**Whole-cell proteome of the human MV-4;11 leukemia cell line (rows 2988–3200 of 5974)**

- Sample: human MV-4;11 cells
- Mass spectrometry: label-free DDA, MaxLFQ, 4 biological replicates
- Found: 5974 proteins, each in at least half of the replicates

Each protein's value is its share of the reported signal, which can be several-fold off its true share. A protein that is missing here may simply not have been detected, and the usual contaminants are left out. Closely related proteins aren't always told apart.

| gene name | protein name | share (ppm) | found in |
| --- | --- | --- | --- |
| NT5C | 5'(3')-deoxyribonucleotidase, cytosolic type | 33 | 4/4 |
| CYBA | Cytochrome b-245 light chain | 33 | 4/4 |
| RBBP5 | Retinoblastoma-binding protein 5 | 33 | 4/4 |
| MRPL24 | Large ribosomal subunit protein uL24m | 33 | 4/4 |
| MRPL30 | Large ribosomal subunit protein uL30m | 33 | 4/4 |
| ARFGAP1 | ADP-ribosylation factor GTPase-activating protein 1 | 33 | 4/4 |
| UBE2G1 | Ubiquitin-conjugating enzyme E2 G1 | 33 | 4/4 |
| HMGN5 | High mobility group nucleosome-binding domain-containing protein 5 | 33 | 4/4 |
| MLH1 | DNA mismatch repair protein Mlh1 | 33 | 4/4 |
| REEP4 | Receptor expression-enhancing protein 4 | 33 | 4/4 |
| PEX11B | Peroxisomal membrane protein 11B | 33 | 4/4 |
| NOL9 | Polynucleotide 5'-hydroxyl-kinase NOL9 | 33 | 4/4 |
| NT5DC2 | 5'-nucleotidase domain-containing protein 2 | 33 | 4/4 |
| SUGP1 | SURP and G-patch domain-containing protein 1 | 32 | 4/4 |
| STX12 | Syntaxin-12 | 32 | 4/4 |
| PELO | Protein pelota homolog | 32 | 4/4 |
| DCUN1D5 | DCN1-like protein 5 | 32 | 4/4 |
| SLC7A1 | High affinity cationic amino acid transporter 1 | 32 | 4/4 |
| MPP1 | 55 kDa erythrocyte membrane protein | 32 | 4/4 |
| LARS2 | Leucine--tRNA ligase, mitochondrial | 32 | 4/4 |
| DNAJB12 | DnaJ homolog subfamily B member 12 | 32 | 4/4 |
| POLR2I | DNA-directed RNA polymerase II subunit RPB9 | 32 | 4/4 |
| CARD8 | Caspase recruitment domain-containing protein 8 | 32 | 4/4 |
| HELLS | Lymphoid-specific helicase | 32 | 4/4 |
| NDUFAF3 | NADH dehydrogenase [ubiquinone] 1 alpha subcomplex assembly factor 3 | 32 | 4/4 |
| TRIM16 | Tripartite motif-containing protein 16 | 32 | 4/4 |
| ASCC2 | Activating signal cointegrator 1 complex subunit 2 | 32 | 4/4 |
| GNE | Bifunctional UDP-N-acetylglucosamine 2-epimerase/N-acetylmannosamine kinase | 32 | 4/4 |
| OARD1 | ADP-ribose glycohydrolase OARD1 | 32 | 4/4 |
| TXNDC9 | Thioredoxin domain-containing protein 9 | 32 | 4/4 |
| CD81 | CD81 antigen | 32 | 4/4 |
| SH3GLB2 | Endophilin-B2 | 32 | 4/4 |
| URB2 | Unhealthy ribosome biogenesis protein 2 homolog | 32 | 4/4 |
| RABGAP1L | Rab GTPase-activating protein 1-like | 32 | 4/4 |
| SLC38A10 | Solute carrier family 38 member 10 | 32 | 4/4 |
| STRBP | Spermatid perinuclear RNA-binding protein | 32 | 4/4 |
| OTUD4 | OTU domain-containing protein 4 | 32 | 4/4 |
| SLC2A3/SLC2A14 | Solute carrier family 2, facilitated glucose transporter member 3 | 32 | 4/4 |
| MGAT2 | Alpha-1,6-mannosyl-glycoprotein 2-beta-N-acetylglucosaminyltransferase | 32 | 4/4 |
| LRRC8D | Volume-regulated anion channel subunit LRRC8D | 32 | 4/4 |
| FXN | Frataxin, mitochondrial | 32 | 4/4 |
| IL3RA | Interleukin-3 receptor subunit alpha | 32 | 4/4 |
| NGDN | Neuroguidin | 32 | 4/4 |
| NCDN | Neurochondrin | 32 | 4/4 |
| ORC2 | Origin recognition complex subunit 2 | 32 | 4/4 |
| VPS28 | Vacuolar protein sorting-associated protein 28 homolog | 32 | 4/4 |
| GLRX | Glutaredoxin-1 | 32 | 4/4 |
| HIRIP3 | HIRA-interacting protein 3 | 32 | 4/4 |
| OGA | Protein O-GlcNAcase | 32 | 4/4 |
| ANAPC7 | Anaphase-promoting complex subunit 7 | 32 | 4/4 |
| CDC23 | Cell division cycle protein 23 homolog | 32 | 4/4 |
| SNAP29 | Synaptosomal-associated protein 29 | 32 | 4/4 |
| NDUFB3 | NADH dehydrogenase [ubiquinone] 1 beta subcomplex subunit 3 | 32 | 4/4 |
| LAMTOR3 | Ragulator complex protein LAMTOR3 | 32 | 4/4 |
| GGA1 | ADP-ribosylation factor-binding protein GGA1 | 31 | 4/4 |
| COA6 | Cytochrome c oxidase assembly factor 6 homolog | 31 | 4/4 |
| GCA | Grancalcin | 31 | 4/4 |
| LSM1 | U6 snRNA-associated Sm-like protein LSm1 | 31 | 4/4 |
| PAK1 | Serine/threonine-protein kinase PAK 1 | 31 | 4/4 |
| PTPN2 | Tyrosine-protein phosphatase non-receptor type 2 | 31 | 4/4 |
| NDC80 | Kinetochore protein NDC80 homolog | 31 | 4/4 |
| SLC25A12 | Electrogenic aspartate/glutamate antiporter SLC25A12, mitochondrial | 31 | 4/4 |
| DDX3Y | ATP-dependent RNA helicase DDX3Y | 31 | 4/4 |
| SPAG7 | Sperm-associated antigen 7 | 31 | 4/4 |
| MSH3 | DNA mismatch repair protein Msh3 | 31 | 4/4 |
| SLC25A22 | Mitochondrial glutamate carrier 1 | 31 | 4/4 |
| LUC7L | Putative RNA-binding protein Luc7-like 1 | 31 | 4/4 |
| TPMT | Thiopurine S-methyltransferase | 31 | 4/4 |
| MRPL27 | Large ribosomal subunit protein bL27m | 31 | 4/4 |
| SMAD4 | Mothers against decapentaplegic homolog 4 | 31 | 4/4 |
| COIL | Coilin | 31 | 4/4 |
| PRSS57 | Serine protease 57 | 31 | 4/4 |
| SLC20A1 | Sodium-dependent phosphate transporter 1 | 31 | 4/4 |
| POLRMT | DNA-directed RNA polymerase, mitochondrial | 31 | 4/4 |
| SP1 | Transcription factor Sp1 | 31 | 4/4 |
| PIGT | GPI-anchor transamidase component PIGT | 31 | 4/4 |
| GALE | UDP-glucose 4-epimerase | 31 | 4/4 |
| NMRAL1 | NmrA-like family domain-containing protein 1 | 31 | 4/4 |
| ARMC8 | Armadillo repeat-containing protein 8 | 31 | 4/4 |
| SNAPIN | SNARE-associated protein Snapin | 31 | 4/4 |
| KNTC1 | Kinetochore-associated protein 1 | 31 | 4/4 |
| EMC8 | ER membrane protein complex subunit 8 | 31 | 4/4 |
| ATP6V1F | V-type proton ATPase subunit F | 31 | 4/4 |
| PSMF1 | Proteasome inhibitor PI31 subunit | 31 | 4/4 |
| CCDC86 | Coiled-coil domain-containing protein 86 | 31 | 4/4 |
| RRP15 | RRP15-like protein | 31 | 4/4 |
| OSBPL5 | Oxysterol-binding protein-related protein 5 | 31 | 4/4 |
| BRK1 | Protein BRICK1 | 31 | 4/4 |
| MCU | Calcium uniporter protein, mitochondrial | 31 | 4/4 |
| GNPDA1 | Glucosamine-6-phosphate deaminase 1 | 31 | 4/4 |
| ARMC1 | Armadillo repeat-containing protein 1 | 31 | 4/4 |
| PTEN | Phosphatidylinositol 3,4,5-trisphosphate 3-phosphatase and dual-specificity protein phosphatase PTEN | 31 | 4/4 |
| RAB5A | Ras-related protein Rab-5A | 31 | 4/4 |
| WIPF1 | WAS/WASL-interacting protein family member 1 | 31 | 4/4 |
| CNOT10 | CCR4-NOT transcription complex subunit 10 | 31 | 4/4 |
| CMAS | N-acylneuraminate cytidylyltransferase | 31 | 4/4 |
| NBEAL2 | Neurobeachin-like protein 2 | 30 | 4/4 |
| GBA1 | Lysosomal acid glucosylceramidase | 30 | 4/4 |
| MAIP1 | m-AAA protease-interacting protein 1, mitochondrial | 30 | 4/4 |
| NIPSNAP1 | Protein NipSnap homolog 1 | 30 | 4/4 |
| C2CD5 | C2 domain-containing protein 5 | 30 | 4/4 |
| SYAP1 | Synapse-associated protein 1 | 30 | 4/4 |
| PPM1B | Protein phosphatase 1B | 30 | 4/4 |
| MRPL2 | Large ribosomal subunit protein uL2m | 30 | 4/4 |
| ATP6V1D | V-type proton ATPase subunit D | 30 | 4/4 |
| RETSAT | All-trans-retinol 13,14-reductase | 30 | 4/4 |
| RRP8 | Ribosomal RNA-processing protein 8 | 30 | 4/4 |
| MRPL48 | Large ribosomal subunit protein mL48 | 30 | 4/4 |
| LEMD3 | Inner nuclear membrane protein Man1 | 30 | 4/4 |
| EHMT1 | Histone-lysine N-methyltransferase EHMT1 | 30 | 4/4 |
| IRAK3 | Interleukin-1 receptor-associated kinase 3 | 30 | 4/4 |
| TBC1D9B | TBC1 domain family member 9B | 30 | 4/4 |
| OXR1 | Oxidation resistance protein 1 | 30 | 4/4 |
| NCBP2 | Nuclear cap-binding protein subunit 2 | 30 | 4/4 |
| PDE7A | High affinity 3',5'-cyclic-AMP phosphodiesterase 7A | 30 | 4/4 |
| POLR1D | DNA-directed RNA polymerases I and III subunit RPAC2 | 30 | 4/4 |
| BLTP3B | Bridge-like lipid transfer protein family member 3B | 30 | 4/4 |
| SFXN4 | Sideroflexin-4 | 30 | 4/4 |
| ACOT13 | Acyl-coenzyme A thioesterase 13 | 30 | 4/4 |
| MRPS35 | Small ribosomal subunit protein mS35 | 30 | 4/4 |
| EXOSC3 | Exosome complex component RRP40 | 30 | 4/4 |
| DHRS7B | Dehydrogenase/reductase SDR family member 7B | 30 | 4/4 |
| ARF5 | ADP-ribosylation factor 5 | 30 | 4/4 |
| NVL | Nuclear valosin-containing protein-like | 30 | 4/4 |
| AGL | Glycogen debranching enzyme | 30 | 4/4 |
| RABGAP1 | Rab GTPase-activating protein 1 | 30 | 4/4 |
| FAM91A1 | Protein FAM91A1 | 30 | 4/4 |
| ATXN2 | Ataxin-2 | 30 | 4/4 |
| CCNK | Cyclin-K | 30 | 4/4 |
| BPNT2 | Golgi-resident adenosine 3',5'-bisphosphate 3'-phosphatase | 30 | 4/4 |
| UBXN6 | UBX domain-containing protein 6 | 30 | 4/4 |
| PRMT3 | Protein arginine N-methyltransferase 3 | 30 | 4/4 |
| SAP130 | Histone deacetylase complex subunit SAP130 | 29 | 4/4 |
| SEC24A | Protein transport protein Sec24A | 29 | 4/4 |
| ERBIN | Erbin | 29 | 4/4 |
| TNS3 | Tensin-3 | 29 | 4/4 |
| UTP25 | U3 small nucleolar RNA-associated protein 25 homolog | 29 | 4/4 |
| MRPL42 | Large ribosomal subunit protein mL42 | 29 | 4/4 |
| ZNF451 | E3 SUMO-protein ligase ZNF451 | 29 | 4/4 |
| ATRX | Transcriptional regulator ATRX | 29 | 4/4 |
| ALDH3A2 | Aldehyde dehydrogenase family 3 member A2 | 29 | 4/4 |
| GSTZ1 | Maleylacetoacetate isomerase | 29 | 4/4 |
| ZMYM2 | Zinc finger MYM-type protein 2 | 29 | 4/4 |
| BRD2 | Bromodomain-containing protein 2 | 29 | 4/4 |
| CHTF18 | Chromosome transmission fidelity protein 18 homolog | 29 | 4/4 |
| MAPRE2 | Microtubule-associated protein RP/EB family member 2 | 29 | 4/4 |
| MVK | Mevalonate kinase | 29 | 4/4 |
| NT5DC1 | 5'-nucleotidase domain-containing protein 1 | 29 | 4/4 |
| CROCC | Rootletin | 29 | 4/4 |
| PRCC | Proline-rich protein PRCC | 29 | 4/4 |
| UGDH | UDP-glucose 6-dehydrogenase | 29 | 4/4 |
| CLPTM1 | Putative lipid scramblase CLPTM1 | 29 | 4/4 |
| HECTD1 | E3 ubiquitin-protein ligase HECTD1 | 29 | 4/4 |
| CHEK2 | Serine/threonine-protein kinase Chk2 | 29 | 4/4 |
| DHRS7 | Dehydrogenase/reductase SDR family member 7 | 29 | 4/4 |
| SAMD9 | Sterile alpha motif domain-containing protein 9 | 29 | 4/4 |
| FLAD1 | FAD synthase | 29 | 4/4 |
| STK11IP | Serine/threonine-protein kinase 11-interacting protein | 29 | 4/4 |
| TMEM30A | Cell cycle control protein 50A | 29 | 4/4 |
| SURF6 | Surfeit locus protein 6 | 29 | 4/4 |
| QTRT1 | Queuine tRNA-ribosyltransferase catalytic subunit 1 | 29 | 4/4 |
| IMP4 | U3 small nucleolar ribonucleoprotein protein IMP4 | 29 | 4/4 |
| RNF113A | E3 ubiquitin-protein ligase RNF113A | 29 | 4/4 |
| MBLAC2 | Acyl-coenzyme A thioesterase MBLAC2 | 29 | 4/4 |
| TDP1 | Tyrosyl-DNA phosphodiesterase 1 | 29 | 4/4 |
| TUBA1A | Tubulin alpha-1A chain | 29 | 3/4 |
| SCAMP4 | Secretory carrier-associated membrane protein 4 | 29 | 3/4 |
| ARL6IP4 | ADP-ribosylation factor-like protein 6-interacting protein 4 | 29 | 4/4 |
| SPI1 | Transcription factor PU.1 | 29 | 4/4 |
| SLU7 | Pre-mRNA-splicing factor SLU7 | 29 | 4/4 |
| SRA1 | Steroid receptor RNA activator 1 | 29 | 4/4 |
| CD68 | Macrosialin | 29 | 4/4 |
| EED | Polycomb protein EED | 29 | 4/4 |
| MAP2K4 | Dual specificity mitogen-activated protein kinase kinase 4 | 29 | 4/4 |
| KAT7 | Histone acetyltransferase KAT7 | 29 | 4/4 |
| NUSAP1 | Nucleolar and spindle-associated protein 1 | 29 | 4/4 |
| RPTOR | Regulatory-associated protein of mTOR | 29 | 4/4 |
| GTF3C2 | General transcription factor 3C polypeptide 2 | 29 | 4/4 |
| DRG2 | Developmentally-regulated GTP-binding protein 2 | 29 | 4/4 |
| MARK2 | Serine/threonine-protein kinase MARK2 | 29 | 4/4 |
| MAX | Protein max | 28 | 4/4 |
| ZMAT2 | Zinc finger matrin-type protein 2 | 28 | 4/4 |
| MLLT1 | Protein ENL | 28 | 4/4 |
| SPOUT1 | 28S rRNA (uridine-N(3))-methyltransferase | 28 | 4/4 |
| NR2C2AP | Nuclear receptor 2C2-associated protein | 28 | 4/4 |
| PPIL2 | RING-type E3 ubiquitin-protein ligase PPIL2 | 28 | 4/4 |
| CCDC43 | Coiled-coil domain-containing protein 43 | 28 | 4/4 |
| PRKACA | cAMP-dependent protein kinase catalytic subunit alpha | 28 | 4/4 |
| MTMR6 | Phosphatidylinositol-3,5-bisphosphate 3-phosphatase MTMR6 | 28 | 4/4 |
| RALB | Ras-related protein Ral-B | 28 | 4/4 |
| PAXX | Protein PAXX | 28 | 4/4 |
| ITSN2 | Intersectin-2 | 28 | 4/4 |
| TACO1 | Translational activator of cytochrome c oxidase 1 | 28 | 4/4 |
| CCS | Copper chaperone for superoxide dismutase | 28 | 4/4 |
| C19orf25 | UPF0449 protein C19orf25 | 28 | 4/4 |
| CYB5A | Cytochrome b5 | 28 | 4/4 |
| TRIM24 | Transcription intermediary factor 1-alpha | 28 | 4/4 |
| MON2 | Protein MON2 homolog | 28 | 4/4 |
| MAP3K20 | Mitogen-activated protein kinase kinase kinase 20 | 28 | 4/4 |
| TOMM7 | Mitochondrial import receptor subunit TOM7 homolog | 28 | 4/4 |
| ABCD1 | ATP-binding cassette sub-family D member 1 | 28 | 4/4 |
| COMMD4 | COMM domain-containing protein 4 | 28 | 4/4 |
| INTS7 | Integrator complex subunit 7 | 28 | 4/4 |
| FOXJ3 | Forkhead box protein J3 | 28 | 4/4 |
| ARFGEF2 | Brefeldin A-inhibited guanine nucleotide-exchange protein 2 | 28 | 4/4 |
| SAAL1 | Protein SAAL1 | 28 | 4/4 |
| GGA2 | ADP-ribosylation factor-binding protein GGA2 | 28 | 4/4 |
| ARAF | Serine/threonine-protein kinase A-Raf | 28 | 4/4 |
| SMN1 | Survival motor neuron protein | 28 | 4/4 |
| TACC3 | Transforming acidic coiled-coil-containing protein 3 | 28 | 4/4 |
| CD70 | CD70 antigen | 28 | 4/4 |
| RAB9A | Ras-related protein Rab-9A | 28 | 4/4 |
| UBE4B | Ubiquitin conjugation factor E4 B | 28 | 4/4 |